## Snurportin-1 (Snupn), Rattus norvegicus

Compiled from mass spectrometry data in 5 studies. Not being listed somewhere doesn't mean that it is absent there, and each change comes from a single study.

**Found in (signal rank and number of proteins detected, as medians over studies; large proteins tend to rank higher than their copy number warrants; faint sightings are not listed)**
• spinal cord: #3600 of 7100 (1 study)
• heart: #4200 of 6500 (2 studies, 4100 to 4200)
• heart primordium: #4500 of 7200 (1 study)
• primitive heart tube: #4800 of 7100 (1 study)
• INS-1E cells: #7100 of 10000 (1 study)